# Homo sapiens MUC17, Mucin-17

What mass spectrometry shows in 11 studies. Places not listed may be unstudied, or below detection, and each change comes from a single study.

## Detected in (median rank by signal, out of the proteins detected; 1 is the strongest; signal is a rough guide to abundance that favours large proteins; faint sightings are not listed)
seminal vesicle [no. 370 of 1800 (1 study)]
feces [no. 260 of 610 (1 study)]
AsPC-1 cells [no. 910 of 6700 (1 study)]
colon goblet cells [no. 1200 of 6800 (1 study)]
colon organoids [no. 1300 of 7500 (1 study)]
intestinal organoid monolayers (Homo sapiens with microbial community) [no. 1700 of 6300 (1 study)]
transplanted colon organoids [no. 1700 of 4700 (1 study)]
intestinal epithelial cell monolayers [no. 2200 of 5500 (1 study)]
jejunal enteroids [no. 3800 of 6700 (1 study)]
choroid plexus organoids [no. 4000 of 6300 (1 study)]
enteroids [no. 4000 of 6300 (1 study)]

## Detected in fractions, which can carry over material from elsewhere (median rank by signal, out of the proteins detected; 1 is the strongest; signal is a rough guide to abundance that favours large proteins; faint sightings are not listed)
amniotic fluid, extracellular vesicles [no. 570 of 4100 (2 studies, 510 to 620)]

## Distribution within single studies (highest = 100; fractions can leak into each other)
AsPC-1 cells 100

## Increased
basal-out suspension culture vs Matrigel culture, both in differentiation medium for 6 days [human jejunal enteroids derived from adult stem cells]: 3.8-fold (n=4)
apical-out suspension culture vs Matrigel culture, both in differentiation medium for 6 days [human jejunal enteroids derived from adult stem cells]: 2.9-fold (n=4)

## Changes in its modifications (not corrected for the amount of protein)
S1218 and/or T1219 and/or T1222 phosphorylation (Q685J3): DYRK1A(WT)-SFB overexpression vs parental [human RPE-1 retinal pigment epithelial cells]: 1.4-fold higher (n=4)
S1218 and/or T1219 and/or T1222 phosphorylation (Q685J3): kinase-dead DYRK1A(K188R)-SFB vs wild-type DYRK1A-SFB overexpression [human RPE-1 retinal pigment epithelial cells]: 1.3-fold lower (n=4)